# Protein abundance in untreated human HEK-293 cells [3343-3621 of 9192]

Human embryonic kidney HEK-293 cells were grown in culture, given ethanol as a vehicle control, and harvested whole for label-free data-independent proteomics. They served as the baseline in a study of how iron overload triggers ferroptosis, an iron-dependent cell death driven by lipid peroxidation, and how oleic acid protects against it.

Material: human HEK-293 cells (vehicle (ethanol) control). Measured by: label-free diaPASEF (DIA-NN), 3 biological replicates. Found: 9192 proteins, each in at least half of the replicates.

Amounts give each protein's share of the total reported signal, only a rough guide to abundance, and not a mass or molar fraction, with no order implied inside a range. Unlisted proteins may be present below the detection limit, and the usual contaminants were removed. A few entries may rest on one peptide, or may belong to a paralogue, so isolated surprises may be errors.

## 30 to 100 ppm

| gene name | name |
| --- | --- |
| AATF | Protein AATF |
| ABRAXAS2 | BRISC complex subunit Abraxas 2 |
| ACAA1 | 3-ketoacyl-CoA thiolase, peroxisomal |
| ACSL6 | Long-chain-fatty-acid--CoA ligase 6 |
| ADAM9 | Disintegrin and metalloproteinase domain-containing protein 9 |
| ADD3 | Gamma-adducin |
| AFG2B | ATPase family gene 2 protein homolog B |
| AHCTF1 | Protein ELYS |
| AKAP1 | A-kinase anchor protein 1, mitochondrial |
| ANKHD1 | Ankyrin repeat and KH domain-containing protein 1 |
| APPL1 | DCC-interacting protein 13-alpha |
| AQR | RNA helicase aquarius |
| ARG2 | Arginase-2, mitochondrial |
| ARHGAP17 | Rho GTPase-activating protein 17 |
| ARL5A | ADP-ribosylation factor-like protein 5A |
| ASAH1 | Acid ceramidase |
| ATF7IP | Activating transcription factor 7-interacting protein 1 |
| ATP6AP2 | Renin receptor |
| ATP6V0A2 | V-type proton ATPase 116 kDa subunit a 2 |
| BAIAP2 | BAR/IMD domain-containing adapter protein 2 |
| BCKDHA | 2-oxoisovalerate dehydrogenase subunit alpha, mitochondrial |
| BCOR | BCL-6 corepressor |
| BDH2 | Dehydrogenase/reductase SDR family member 6 |
| BIRC6 | Dual E2 ubiquitin-conjugating enzyme/E3 ubiquitin-protein ligase BIRC6 |
| BORCS5 | BLOC-1-related complex subunit 5 |
| C11orf96 | Uncharacterized protein C11orf96 |
| CAMK1 | Calcium/calmodulin-dependent protein kinase type 1 |
| CASC3 | Protein CASC3 |
| CCDC50 | Coiled-coil domain-containing protein 50 |
| CD63 | CD63 antigen |
| CDC20 | Cell division cycle protein 20 homolog |
| CDK12 | Cyclin-dependent kinase 12 |
| CFDP1 | Craniofacial development protein 1 |
| CHD3 | Chromodomain-helicase-DNA-binding protein 3 |
| CHEK1 | Serine/threonine-protein kinase Chk1 |
| CHMP1A | Charged multivesicular body protein 1a |
| CIZ1 | Cip1-interacting zinc finger protein |
| CLPTM1L | Lipid scramblase CLPTM1L |
| CLUAP1 | Clusterin-associated protein 1 |
| CMTM3 | CKLF-like MARVEL transmembrane domain-containing protein 3 |
| CNN2 | Calponin-2 |
| CNOT7 | CCR4-NOT transcription complex subunit 7 |
| COMMD6 | COMM domain-containing protein 6 |
| COX6C | Cytochrome c oxidase subunit 6C |
| CRNKL1 | Crooked neck-like protein 1 |
| CROCC | Rootletin |
| CTSA | Lysosomal protective protein |
| DACH1 | Dachshund homolog 1 |
| DCAF16 | DDB1- and CUL4-associated factor 16 |
| DDX10 | Probable ATP-dependent RNA helicase DDX10 |
| DERL2 | Derlin-2 |
| DHRS7B | Dehydrogenase/reductase SDR family member 7B |
| DIS3L2 | DIS3-like exonuclease 2 |
| DOCK1 | Dedicator of cytokinesis protein 1 |
| DOHH | Deoxyhypusine hydroxylase |
| DPF2 | Zinc finger protein ubi-d4 |
| DPH1 | 2-(3-amino-3-carboxypropyl)histidine synthase subunit 1 |
| DRAP1 | Dr1-associated corepressor |
| ECD | Protein ecdysoneless homolog |
| ECE1 | Endothelin-converting enzyme 1 |
| EEF2K | Eukaryotic elongation factor 2 kinase |
| EIF4E2 | Eukaryotic translation initiation factor 4E type 2 |
| ELP6 | Elongator complex protein 6 |
| EMP3 | Epithelial membrane protein 3 |
| ENPEP | Glutamyl aminopeptidase |
| ERC1 | ELKS/Rab6-interacting/CAST family member 1 |
| ERCC2 | General transcription and DNA repair factor IIH helicase subunit XPD |
| ERCC3 | General transcription and DNA repair factor IIH helicase/translocase subunit XPB |
| ERO1B | ERO1-like protein beta |
| EXOC5 | Exocyst complex component 5 |
| EXOC7 | Exocyst complex component 7 |
| FASTKD5 | FAST kinase domain-containing protein 5, mitochondrial |
| FGFR1OP2 | FGFR1 oncogene partner 2 |
| FNBP1L | Formin-binding protein 1-like |
| GAK | Cyclin-G-associated kinase |
| GBA1 | Lysosomal acid glucosylceramidase |
| GEMIN8 | Gem-associated protein 8 |
| GINS4 | DNA replication complex GINS protein SLD5 |
| GNG4 | Guanine nucleotide-binding protein G(I)/G(S)/G(O) subunit gamma-4 |
| GOLM1 | Golgi membrane protein 1 |
| GOPC | Golgi-associated PDZ and coiled-coil motif-containing protein |
| GPN1 | GPN-loop GTPase 1 |
| GPN3 | GPN-loop GTPase 3 |
| GRIPAP1 | GRIP1-associated protein 1 |
| GSTT2/GSTT2B | Glutathione S-transferase theta-2 |
| GTPBP10 | GTP-binding protein 10 |
| HAUS6 | HAUS augmin-like complex subunit 6 |
| HLA-C | HLA class I histocompatibility antigen, C alpha chain |
| HMG20A | High mobility group protein 20A |
| HMGN5 | High mobility group nucleosome-binding domain-containing protein 5 |
| HMGXB4 | HMG domain-containing protein 4 |
| IFRD2 | Interferon-related developmental regulator 2 |
| INTS1 | Integrator complex subunit 1 |
| INTS6 | Integrator complex subunit 6 |
| INTS8 | Integrator complex subunit 8 |
| IRF3 | Interferon regulatory factor 3 |
| ISCA2 | Iron-sulfur cluster assembly 2 homolog, mitochondrial |
| ISY1 | Pre-mRNA-splicing factor ISY1 homolog |
| KIAA2013 | Uncharacterized protein KIAA2013 |
| KIF18B | Kinesin-like protein KIF18B |
| KIF1A | Kinesin-like protein KIF1A |
| KIF3A | Kinesin-like protein KIF3A |
| LAMTOR2 | Ragulator complex protein LAMTOR2 |
| LEMD3 | Inner nuclear membrane protein Man1 |
| LENG8 | Leukocyte receptor cluster member 8 |
| LEO1 | RNA polymerase-associated protein LEO1 |
| LIMD2 | LIM domain-containing protein 2 |
| LLGL2 | LLGL scribble cell polarity complex component 2 |
| LSM14A | Protein LSM14 homolog A |
| MAPKAPK2 | MAP kinase-activated protein kinase 2 |
| MB21D2 | Nucleotidyltransferase MB21D2 |
| MCL1 | Induced myeloid leukemia cell differentiation protein Mcl-1 |
| MECR | Enoyl-[acyl-carrier-protein] reductase, mitochondrial |
| MED16 | Mediator of RNA polymerase II transcription subunit 16 |
| MED23 | Mediator of RNA polymerase II transcription subunit 23 |
| METTL26 | Methyltransferase-like 26 |
| MFF | Mitochondrial fission factor |
| MGME1 | Mitochondrial genome maintenance exonuclease 1 |
| MICU1 | Calcium uptake protein 1, mitochondrial |
| MID1 | E3 ubiquitin-protein ligase Midline-1 |
| MLF2 | Myeloid leukemia factor 2 |
| MMTAG2 | Multiple myeloma tumor-associated protein 2 |
| MRFAP1 | MORF4 family-associated protein 1 |
| MRPL42 | Large ribosomal subunit protein mL42 |
| MRPL54 | Large ribosomal subunit protein mL54 |
| MRPL55 | Large ribosomal subunit protein mL55 |
| MRPS24 | Small ribosomal subunit protein uS3m |
| MRPS33 | Small ribosomal subunit protein mS33 |
| MRPS6 | Small ribosomal subunit protein bS6m |
| MTHFS | 5-formyltetrahydrofolate cyclo-ligase |
| MTMR1 | Phosphatidylinositol-3-phosphate phosphatase MTMR1 |
| MYCBP2 | E3 ubiquitin-protein ligase MYCBP2 |
| MYCL/MYCLP1 | Protein L-Myc |
| MZT1 | Mitotic-spindle organizing protein 1 |
| NACC1 | Nucleus accumbens-associated protein 1 |
| NARS2 | Asparaginyl-tRNA synthetase |
| NBN | Nibrin |
| NCAM1 | Neural cell adhesion molecule 1 |
| NCBP2 | Nuclear cap-binding protein subunit 2 |
| NCK1 | SH2/SH3 adapter protein NCK1 |
| NCSTN | Nicastrin |
| NDC80 | Kinetochore protein NDC80 homolog |
| NEK7 | Serine/threonine-protein kinase Nek7 |
| NIBAN2 | Protein Niban 2 |
| NME7 | Nucleoside diphosphate kinase homolog 7 |
| NOP53 | Ribosome biogenesis protein NOP53 |
| NOP9 | Nucleolar protein 9 |
| NT5DC3 | 5'-nucleotidase domain-containing protein 3 |
| NUDCD3 | NudC domain-containing protein 3 |
| OXA1L | Mitochondrial inner membrane protein OXA1L |
| PACC1 | Proton-activated chloride channel |
| PACSIN3 | Protein kinase C and casein kinase substrate in neurons protein 3 |
| PAK1 | Serine/threonine-protein kinase PAK 1 |
| PAWR | PRKC apoptosis WT1 regulator protein |
| PCLAF | PCNA-associated factor |
| PCNT | Pericentrin |
| PCTP | Phosphatidylcholine transfer protein |
| PDK1 | [Pyruvate dehydrogenase (acetyl-transferring)] kinase isozyme 1, mitochondrial |
| PDK3 | [Pyruvate dehydrogenase (acetyl-transferring)] kinase isozyme 3, mitochondrial |
| PDRG1 | p53 and DNA damage-regulated protein 1 |
| PEA15 | Astrocytic phosphoprotein PEA-15 |
| PHF10 | PHD finger protein 10 |
| PHF3 | PHD finger protein 3 |
| PHF8 | Histone lysine demethylase PHF8 |
| PHIP | PH-interacting protein |
| PIGS | GPI-anchor transamidase component PIGS |
| PLBD2 | Putative phospholipase B-like 2 |
| PLCG1 | 1-phosphatidylinositol 4,5-bisphosphate phosphodiesterase gamma-1 |
| PLK1 | Serine/threonine-protein kinase PLK1 |
| PNKP | Bifunctional polynucleotide phosphatase/kinase |
| POLR1D | DNA-directed RNA polymerases I and III subunit RPAC2 |
| POLR3C | DNA-directed RNA polymerase III subunit RPC3 |
| POMGNT2 | Protein O-linked-mannose beta-1,4-N-acetylglucosaminyltransferase 2 |
| PPFIA1 | Liprin-alpha-1 |
| PPM1H | Protein phosphatase 1H |
| PPP1R10 | Serine/threonine-protein phosphatase 1 regulatory subunit 10 |
| PPP2R1B | Serine/threonine-protein phosphatase 2A 65 kDa regulatory subunit A beta isoform |
| PPP2R5B | Serine/threonine-protein phosphatase 2A 56 kDa regulatory subunit beta isoform |
| PRRC1 | Protein PRRC1 |
| PSENEN | Gamma-secretase subunit PEN-2 |
| PTGES2 | Prostaglandin E synthase 2 |
| PTS | 6-pyruvoyl tetrahydrobiopterin synthase |
| R3HCC1 | R3H and coiled-coil domain-containing protein 1 |
| RAB11FIP1 | Rab11 family-interacting protein 1 |
| RAB12 | Ras-related protein Rab-12 |
| RAB34 | Ras-related protein Rab-34 |
| RANBP9 | Ran-binding protein 9 |
| RAP2B | Ras-related protein Rap-2b |
| RAVER2 | Ribonucleoprotein PTB-binding 2 |
| RBBP5 | Retinoblastoma-binding protein 5 |
| RBM33 | RNA-binding protein 33 |
| RDH14 | Retinol dehydrogenase 14 |
| RETREG3 | Reticulophagy regulator 3 |
| REXO2 | Oligoribonuclease, mitochondrial |
| RGS10 | Regulator of G-protein signaling 10 |
| RING1 | E3 ubiquitin-protein ligase RING1 |
| RIOK1 | Serine/threonine-protein kinase RIO1 |
| RIOK2 | Serine/threonine-protein kinase RIO2 |
| RNF114 | E3 ubiquitin-protein ligase RNF114 |
| RPRD2 | Regulation of nuclear pre-mRNA domain-containing protein 2 |
| RRP36 | Ribosomal RNA processing protein 36 homolog |
| RTF1 | RNA polymerase-associated protein RTF1 homolog |
| RWDD1 | RWD domain-containing protein 1 |
| SCRN2 | Secernin-2 |
| SCRN3 | Secernin-3 |
| SDR39U1 | Epimerase family protein SDR39U1 |
| SEC24D | Protein transport protein Sec24D |
| SELENOK | Selenoprotein K |
| SEPTIN10 | Septin-10 |
| SEPTIN6 | Septin-6 |
| SERPINB1 | Leukocyte elastase inhibitor |
| SFXN4 | Sideroflexin-4 |
| SGSM2 | Small G protein signaling modulator 2 |
| SH3BGRL2 | SH3 domain-binding glutamic acid-rich-like protein 2 |
| SLBP | Histone RNA hairpin-binding protein |
| SLC25A19 | Mitochondrial thiamine pyrophosphate carrier |
| SLC38A2 | Sodium-coupled neutral amino acid symporter 2 |
| SMARCAD1 | SWI/SNF-related matrix-associated actin-dependent regulator of chromatin subfamily A containing DEAD/H box 1 |
| SMIM11 | Small integral membrane protein 11 |
| SMNDC1 | Survival of motor neuron-related-splicing factor 30 |
| SORT1 | Sortilin |
| SRPK2 | SRSF protein kinase 2 |
| STAMBP | STAM-binding protein |
| STX16 | Syntaxin-16 |
| STXBP2 | Syntaxin-binding protein 2 |
| SVIL | Supervillin |
| TBK1 | Serine/threonine-protein kinase TBK1 |
| TBPL1 | TATA box-binding protein-like 1 |
| TCP11L1 | T-complex protein 11-like protein 1 |
| TEX264 | Testis-expressed protein 264 |
| THOC5 | THO complex subunit 5 |
| TIMMDC1 | Complex I assembly factor TIMMDC1, mitochondrial |
| TIPIN | TIMELESS-interacting protein |
| TLE1 | Transducin-like enhancer protein 1 |
| TM9SF4 | Transmembrane 9 superfamily member 4 |
| TMED3 | Transmembrane emp24 domain-containing protein 3 |
| TMEM109 | Voltage-gated monoatomic cation channel TMEM109 |
| TMEM126A | Transmembrane protein 126A |
| TMEM65 | Transmembrane protein 65 |
| TOE1 | Target of EGR1 protein 1 |
| TOR1AIP2 | Torsin-1A-interacting protein 2 |
| TP53RK | EKC/KEOPS complex subunit TP53RK |
| TRAFD1 | TRAF-type zinc finger domain-containing protein 1 |
| TRIM11 | E3 ubiquitin-protein ligase TRIM11 |
| TRMT11 | tRNA (guanine(10)-N(2))-methyltransferase TRMT11 |
| TRNT1 | CCA tRNA nucleotidyltransferase 1, mitochondrial |
| TRUB1 | Pseudouridylate synthase TRUB1 |
| TSPAN6 | Tetraspanin-6 |
| TVP23C/TVP23B | Golgi apparatus membrane protein TVP23 homolog C |
| UBE3C | Ubiquitin-protein ligase E3C |
| UBE4B | Ubiquitin conjugation factor E4 B |
| UGT8 | 2-hydroxyacylsphingosine 1-beta-galactosyltransferase |
| UQCC5 | Ubiquinol-cytochrome c reductase complex assembly factor 5 |
| UQCC6 | Ubiquinol-cytochrome c reductase complex assembly factor 6 |
| USP22 | Ubiquitin carboxyl-terminal hydrolase 22 |
| UTP25 | U3 small nucleolar RNA-associated protein 25 homolog |
| UTRN | Utrophin |
| VAMP2 | Vesicle-associated membrane protein 2 |
| VMA21 | Vacuolar ATPase assembly integral membrane protein VMA21 |
| VPS16 | Vacuolar protein sorting-associated protein 16 homolog |
| VPS36 | Vacuolar protein-sorting-associated protein 36 |
| VPS51 | Vacuolar protein sorting-associated protein 51 homolog |
| WAC | WW domain-containing adapter protein with coiled-coil |
| WASHC4 | WASH complex subunit 4 |
| WDR74 | WD repeat-containing protein 74 |
| WDR76 | WD repeat-containing protein 76 |
| WFIKKN2 | WAP, Kazal, immunoglobulin, Kunitz and NTR domain-containing protein 2 |
| WRAP53 | Telomerase Cajal body protein 1 |
| WTAP | Pre-mRNA-splicing regulator WTAP |
| YIF1B | Protein YIF1B |
| ZC3H7B | Zinc finger CCCH domain-containing protein 7B |
| ZFYVE16 | Zinc finger FYVE domain-containing protein 16 |
| ZMYM4 | Zinc finger MYM-type protein 4 |
| ZNF384 | Zinc finger protein 384 |
| ZNF503 | Zinc finger protein 503 |
| ZNF598 | E3 ubiquitin-protein ligase ZNF598 |
| ZNF629 | Zinc finger protein 629 |
| ZNF706 | Zinc finger protein 706 |
| ZNG1B | Zinc-regulated GTPase metalloprotein activator 1B |